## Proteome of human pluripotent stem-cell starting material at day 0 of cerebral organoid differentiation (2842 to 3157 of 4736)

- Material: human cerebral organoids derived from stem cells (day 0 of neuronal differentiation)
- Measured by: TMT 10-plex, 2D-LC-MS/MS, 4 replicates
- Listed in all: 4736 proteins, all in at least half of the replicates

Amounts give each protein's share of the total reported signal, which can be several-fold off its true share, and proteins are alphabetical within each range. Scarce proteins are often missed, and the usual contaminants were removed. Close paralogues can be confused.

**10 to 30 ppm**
ABCF2 (ATP-binding cassette sub-family F member 2); ABHD6 (Monoacylglycerol lipase ABHD6); ABI1 (Abl interactor 1); ABRAXAS2 (BRISC complex subunit Abraxas 2); ACSS3 (Acyl-CoA synthetase short-chain family member 3, mitochondrial); ADGRG1 (Adhesion G-protein coupled receptor G1); ADISSP (Adipose-secreted signaling protein); ADPGK (ADP-dependent glucokinase); AGO2 (Protein argonaute-2); AIDA (Axin interactor, dorsalization-associated protein); ANAPC1 (Anaphase-promoting complex subunit 1); ANKHD1 (Ankyrin repeat and KH domain-containing protein 1); AP3S1 (AP-3 complex subunit sigma-1); APPL1 (DCC-interacting protein 13-alpha); ARF5 (ADP-ribosylation factor 5); ARFGAP1 (ADP-ribosylation factor GTPase-activating protein 1); ARHGEF7 (Rho guanine nucleotide exchange factor 7); ARL8B (ADP-ribosylation factor-like protein 8B); ASCC3 (Activating signal cointegrator 1 complex subunit 3); ATAD2 (ATPase family AAA domain-containing protein 2); ATG4B (Cysteine protease ATG4B); ATP11C (Phospholipid-transporting ATPase IG); ATP6AP2 (Renin receptor); B3GAT3 (Galactosylgalactosylxylosylprotein 3-beta-glucuronosyltransferase 3); B3GLCT (Beta-1,3-glucosyltransferase); BABAM2 (BRISC and BRCA1-A complex member 2); BCAT2 (Branched-chain-amino-acid aminotransferase, mitochondrial); BRD4 (Bromodomain-containing protein 4); CAMKV (CaM kinase-like vesicle-associated protein); CAMSAP3 (Calmodulin-regulated spectrin-associated protein 3).
CBX1 (Chromobox protein homolog 1); CD2BP2 (CD2 antigen cytoplasmic tail-binding protein 2); CDK12 (Cyclin-dependent kinase 12); CDS2 (Phosphatidate cytidylyltransferase 2); CHLSN (Protein cholesin); CHTOP (Chromatin target of PRMT1 protein); CLNS1A (Methylosome subunit pICln); CLPP (ATP-dependent Clp protease proteolytic subunit, mitochondrial); CNBP (CCHC-type zinc finger nucleic acid binding protein); COMT (Catechol O-methyltransferase); CPNE2 (Copine-2); CRB2 (Protein crumbs homolog 2); CRYL1 (Lambda-crystallin homolog); CRYZL1 (Quinone oxidoreductase-like protein 1); CUL4A (Cullin-4A); CWC15 (Spliceosome-associated protein CWC15 homolog); CWF19L1 (CWF19-like protein 1); DCUN1D5 (DCN1-like protein 5); DDHD2 (Triacylglycerol hydrolase DDHD2); DHX16 (Pre-mRNA-splicing factor ATP-dependent RNA helicase DHX16); DIPK2A (Divergent protein kinase domain 2A); DIS3L2 (DIS3-like exonuclease 2); DMAP1 (DNA methyltransferase 1-associated protein 1); DMD (Dystrophin); DMXL2 (DmX-like protein 2); DNAJC2 (DnaJ homolog subfamily C member 2); DUSP12 (Dual specificity protein phosphatase 12); DUSP3 (Dual specificity protein phosphatase 3); DYNC1I2 (Cytoplasmic dynein 1 intermediate chain 2); DYRK1A (Dual specificity tyrosine-phosphorylation-regulated kinase 1A).
EBF1/EBF2 (Transcription factor COE1); EBF3 (Transcription factor COE3); EIF4E2 (Eukaryotic translation initiation factor 4E type 2); EIF4G3 (Eukaryotic translation initiation factor 4 gamma 3); EIF4H (Eukaryotic translation initiation factor 4H); EMC3 (ER membrane protein complex subunit 3); EMC4 (ER membrane protein complex subunit 4); EMC8 (ER membrane protein complex subunit 8); EPB41L5 (Band 4.1-like protein 5); ERC1 (ELKS/Rab6-interacting/CAST family member 1); ETHE1 (Persulfide dioxygenase ETHE1, mitochondrial); EXOC3 (Exocyst complex component 3); EXOSC5 (Exosome complex component RRP46); EZH2 (Histone-lysine N-methyltransferase EZH2); FAM136A (Protein FAM136A); FAT3 (Protocadherin Fat 3); FBN1 (Fibrillin-1); FIS1 (Mitochondrial fission 1 protein); FKBP5 (Peptidyl-prolyl cis-trans isomerase FKBP5); FLAD1 (FAD synthase); FOXRED1 (FAD-dependent oxidoreductase domain-containing protein 1); FYN (Tyrosine-protein kinase Fyn); FYTTD1 (UAP56-interacting factor); GAK (Cyclin-G-associated kinase); GATC (Glutamyl-tRNA(Gln) amidotransferase subunit C, mitochondrial); GFAP (Glial fibrillary acidic protein); GGA3 (ADP-ribosylation factor-binding protein GGA3); GGT7 (Glutathione hydrolase 7); GIGYF2 (GRB10-interacting GYF protein 2); GMPPB (Mannose-1-phosphate guanylyltransferase catalytic subunit beta).
GNG4 (Guanine nucleotide-binding protein G(I)/G(S)/G(O) subunit gamma-4); GOLM2 (Protein GOLM2); GOSR2 (Golgi SNAP receptor complex member 2); GPAT4 (Glycerol-3-phosphate acyltransferase 4); GPR89B/GPR89A (Golgi pH regulator B); GPSM1 (G-protein-signaling modulator 1); GSTA4 (Glutathione S-transferase A4); GTF3C3 (General transcription factor 3C polypeptide 3); H6PD (GDH/6PGL endoplasmic bifunctional protein); HAGH (Hydroxyacylglutathione hydrolase, mitochondrial); HDDC2 (5'-deoxynucleotidase HDDC2); HEBP2 (Heme-binding protein 2); HLA-C (HLA class I histocompatibility antigen, C alpha chain); HS2ST1 (Heparan sulfate 2-O-sulfotransferase 1); HSD17B8 ((3R)-3-hydroxyacyl-CoA dehydrogenase); HSPBP1 (Hsp70-binding protein 1); IDH3G (Isocitrate dehydrogenase [NAD] subunit gamma, mitochondrial); IGLON5 (IgLON family member 5); IMPA1 (Inositol monophosphatase 1); IMPACT (Protein IMPACT); INPP4A (Inositol polyphosphate-4-phosphatase type I A); INPP5F (Phosphatidylinositide phosphatase SAC2); INTS3 (Integrator complex subunit 3); INTS6 (Integrator complex subunit 6); ISCA2 (Iron-sulfur cluster assembly 2 homolog, mitochondrial); ISOC1 (Isochorismatase domain-containing protein 1); JPT2 (Jupiter microtubule associated homolog 2); KDM5B (Lysine-specific demethylase 5B); KIF3B/KIF3C (Kinesin-like protein KIF3B); KPNA1 (Importin subunit alpha-5).
LACTB2 (Endoribonuclease LACTB2); LAMTOR2 (Ragulator complex protein LAMTOR2); LAMTOR5 (Ragulator complex protein LAMTOR5); LARP7 (La-related protein 7); LEO1 (RNA polymerase-associated protein LEO1); LIMA1 (LIM domain and actin-binding protein 1); LIN7A (Protein lin-7 homolog A); LONP2 (Lon protease homolog 2, peroxisomal); LPCAT3 (Lysophospholipid acyltransferase 5); LPP (Lipoma-preferred partner); LRCH2 (Leucine-rich repeat and calponin homology domain-containing protein 2); LRRC4B (Leucine-rich repeat-containing protein 4B); LYPLA1 (Acyl-protein thioesterase 1); MAD2L1 (Mitotic spindle assembly checkpoint protein MAD2A); MAD2L2 (Mitotic spindle assembly checkpoint protein MAD2B); MAGT1 (Dolichyl-diphosphooligosaccharide--protein glycosyltransferase subunit MAGT1); MAIP1 (m-AAA protease-interacting protein 1, mitochondrial); MAPK14 (Mitogen-activated protein kinase 14); MAPK8IP3 (C-Jun-amino-terminal kinase-interacting protein 3); MCTS1 (Malignant T-cell-amplified sequence 1); MEAF6 (Chromatin modification-related protein MEAF6); MED23 (Mediator of RNA polymerase II transcription subunit 23); METTL16 (RNA N(6)-adenosine-methyltransferase METTL16); MFSD10 (Major facilitator superfamily domain-containing protein 10); MORF4L1 (Mortality factor 4-like protein 1); MPC2 (Mitochondrial pyruvate carrier 2); MPG (DNA-3-methyladenine glycosylase); MRPL23 (Large ribosomal subunit protein uL23m); MRPL30 (Large ribosomal subunit protein uL30m); MRPL41 (Large ribosomal subunit protein mL41).
MRPL48 (Large ribosomal subunit protein mL48); MRPS16 (Small ribosomal subunit protein bS16m); MT-ATP8 (ATP synthase F(0) complex subunit 8); MTIF2 (Translation initiation factor IF-2, mitochondrial); MTMR1 (Phosphatidylinositol-3-phosphate phosphatase MTMR1); MTMR10 (Myotubularin-related protein 10); MTX1 (Metaxin-1); MYCBP (c-Myc-binding protein); MYL6B (Myosin light chain 6B); NAA35 (N-alpha-acetyltransferase 35, NatC auxiliary subunit); NACC1 (Nucleus accumbens-associated protein 1); NAGLU (Alpha-N-acetylglucosaminidase); NAPRT (Nicotinate phosphoribosyltransferase); NCAN (Neurocan core protein); NCK2 (Cytoplasmic protein NCK2); NEMF (Ribosome quality control complex subunit NEMF); NFS1 (Cysteine desulfurase); NFXL1 (NF-X1-type zinc finger protein NFXL1); NIT1 (Deaminated glutathione amidase); NLGN4Y/NLGN4X (Neuroligin-4, Y-linked); NOC3L (Nucleolar complex protein 3 homolog); NOL7 (U3 small nucleolar RNA-associated protein NOL7); NQO2 (Ribosyldihydronicotinamide dehydrogenase [quinone]); NRAP (Nebulin-related-anchoring protein); NRCAM (Neuronal cell adhesion molecule); NTHL1 (Endonuclease III-like protein 1); NTMT1 (N-terminal Xaa-Pro-Lys N-methyltransferase 1); NUBP2 (Cytosolic Fe-S cluster assembly factor NUBP2); NUDCD2 (NudC domain-containing protein 2); NUDT2 (Bis(5'-nucleosyl)-tetraphosphatase [asymmetrical]).
ODR4 (Protein odr-4 homolog); OPTN (Optineurin); ORC5 (Origin recognition complex subunit 5); OSBPL2 (Oxysterol-binding protein-related protein 2); PANK3/PANK2/PANK1 (Pantothenate kinase 3); PCF11 (Pre-mRNA cleavage complex 2 protein Pcf11); PDCD10 (Programmed cell death protein 10); PDCL/PDC (Phosducin-like protein); PDK1 ([Pyruvate dehydrogenase (acetyl-transferring)] kinase isozyme 1, mitochondrial); PDP1 ([Pyruvate dehydrogenase [acetyl-transferring]]-phosphatase 1, mitochondrial); PEX19 (Peroxisomal biogenesis factor 19); PGM2 (Phosphopentomutase); PHC2 (Polyhomeotic-like protein 2); PHF14 (PHD finger protein 14); PHF20L1 (PHD finger protein 20-like protein 1); PHYH (Phytanoyl-CoA dioxygenase, peroxisomal); PI4KA (Phosphatidylinositol 4-kinase alpha); PIP4P1 (Type 1 phosphatidylinositol 4,5-bisphosphate 4-phosphatase); PLCB3 (1-phosphatidylinositol 4,5-bisphosphate phosphodiesterase beta-3); PLXNC1 (Plexin-C1); PML (Protein PML); PNO1 (RNA-binding protein PNO1); POLR1C (DNA-directed RNA polymerases I and III subunit RPAC1); POLR2I (DNA-directed RNA polymerase II subunit RPB9); PPP1R21 (Protein phosphatase 1 regulatory subunit 21); PPP1R9B (Neurabin-2); PPP3R1 (Calcineurin subunit B type 1); PQBP1 (Polyglutamine-binding protein 1); PREB (Guanine nucleotide-exchange factor SEC12); PREX1 (Phosphatidylinositol 3,4,5-trisphosphate-dependent Rac exchanger 1 protein).
PRKCI (Protein kinase C iota type); PRRC2A (Protein PRRC2A); PTDSS2 (Phosphatidylserine synthase 2); PTK2 (Focal adhesion kinase 1); PTPN12 (Tyrosine-protein phosphatase non-receptor type 12); PTPRS (Receptor-type tyrosine-protein phosphatase S); PURB (Transcriptional regulator protein Pur-beta); PYCR3 (Pyrroline-5-carboxylate reductase 3); QPRT (Nicotinate-nucleotide pyrophosphorylase [carboxylating]); RABAC1 (Prenylated Rab acceptor protein 1); RABEP1 (Rab GTPase-binding effector protein 1); RAI14 (Ankycorbin); RALB (Ras-related protein Ral-B); RASA3 (Ras GTPase-activating protein 3); RBM34 (RNA-binding protein 34); RBSN (Rabenosyn-5); RELA (Transcription factor p65); RFK (Riboflavin kinase); RFT1 (Man(5)GlcNAc(2)-PP-dolichol translocation protein RFT1); RFTN1 (Raftlin); RHOT2 (Mitochondrial Rho GTPase 2); RIDA (2-iminobutanoate/2-iminopropanoate deaminase); RTL8C/RTL8A/RTL8B (Retrotransposon Gag-like protein 8C); RTN4IP1 (NAD(P)H oxidoreductase RTN4IP1, mitochondrial); RUFY1 (RUN and FYVE domain-containing protein 1); S100A11 (Protein S100-A11); SCFD2 (Sec1 family domain-containing protein 2); SCLY (Selenocysteine lyase); SDF2L1 (Stromal cell-derived factor 2-like protein 1); SDHC (Succinate dehydrogenase cytochrome b560 subunit, mitochondrial).
SETDB1 (Histone-lysine N-methyltransferase SETDB1); SETMAR (Histone-lysine N-methyltransferase SETMAR); SH3BP4 (SH3 domain-binding protein 4); SIGMAR1 (Sigma non-opioid intracellular receptor 1); SIRT2 (NAD-dependent protein deacetylase sirtuin-2); SIRT3 (NAD-dependent protein deacetylase sirtuin-3, mitochondrial); SLC25A20 (Mitochondrial carnitine/acylcarnitine carrier protein); SLC39A14 (Metal cation symporter ZIP14); SLC4A8 (Electroneutral sodium bicarbonate exchanger 1); SMAP (Small acidic protein); SMYD3 (Histone-lysine N-methyltransferase SMYD3); SMYD5 (Protein-lysine N-trimethyltransferase SMYD5); SNAP91 (Clathrin coat assembly protein AP180); SORT1 (Sortilin); SPG7 (Mitochondrial inner membrane m-AAA protease component paraplegin); SRSF12 (Serine/arginine-rich splicing factor 12); SSU72 (RNA polymerase II subunit A C-terminal domain phosphatase SSU72); STAM (Signal transducing adapter molecule 1); STAMBP (STAM-binding protein); STAU2 (Double-stranded RNA-binding protein Staufen homolog 2); STOM (Stomatin); STRN4 (Striatin-4); STUB1 (E3 ubiquitin-protein ligase CHIP); STX18 (Syntaxin-18); SYN3 (Synapsin-3); TAOK1 (Serine/threonine-protein kinase TAO1); TAPBP (Tapasin); TARS2 (Threonine--tRNA ligase, mitochondrial); TAX1BP1 (Tax1-binding protein 1); TBC1D17 (TBC1 domain family member 17).
TBC1D24 (TBC1 domain family member 24); TDRKH (Tudor and KH domain-containing protein); TFAP2A/TFAP2E/TFAP2C (Transcription factor AP-2-alpha); THUMPD1 (THUMP domain-containing protein 1); THUMPD3 (tRNA (guanine(6)-N(2))-methyltransferase THUMP3); TIMM10 (Mitochondrial import inner membrane translocase subunit Tim10); TIMM17B (Mitochondrial import inner membrane translocase subunit Tim17-B); TLN2 (Talin-2); TMED3 (Transmembrane emp24 domain-containing protein 3); TMED5 (Transmembrane emp24 domain-containing protein 5); TMEFF1 (Tomoregulin-1); TMEM209 (Transmembrane protein 209); TMEM87A (Transmembrane protein 87A); TMLHE (Trimethyllysine dioxygenase, mitochondrial); TMX3 (Protein disulfide-isomerase TMX3); TOM1 (Target of Myb1 membrane trafficking protein); TPD52L2 (Tumor protein D54); TPMT (Thiopurine S-methyltransferase); TRIP13 (Pachytene checkpoint protein 2 homolog); TSPAN14 (Tetraspanin-14); TST (Thiosulfate sulfurtransferase); TUBA4A (Tubulin alpha-4A chain); TUBB6 (Tubulin beta-6 chain); TWF1 (Twinfilin-1); UBAC1 (Ubiquitin-associated domain-containing protein 1); UBE2C (Ubiquitin-conjugating enzyme E2 C); UBE2H (Ubiquitin-conjugating enzyme E2 H); UBE2S (Ubiquitin-conjugating enzyme E2 S); UBP1 (Upstream-binding protein 1); UBQLN2 (Ubiquilin-2).
UBQLN4 (Ubiquilin-4); UBXN1 (UBX domain-containing protein 1); UBXN6 (UBX domain-containing protein 6); UPF2 (Regulator of nonsense transcripts 2); UQCC1 (Ubiquinol-cytochrome c reductase complex assembly factor 1); USP22 (Ubiquitin carboxyl-terminal hydrolase 22); VAMP7 (Vesicle-associated membrane protein 7); VPS18 (Vacuolar protein sorting-associated protein 18 homolog); VPS26B (Vacuolar protein sorting-associated protein 26B); WASF1 (Actin-binding protein WASF1); WASHC5 (WASH complex subunit 5); WDR33 (pre-mRNA 3' end processing protein WDR33); WDR74 (WD repeat-containing protein 74); WNT7B (Protein Wnt-7b); ZFPL1 (Zinc finger protein-like 1); ZNF280C (Zinc finger protein 280C).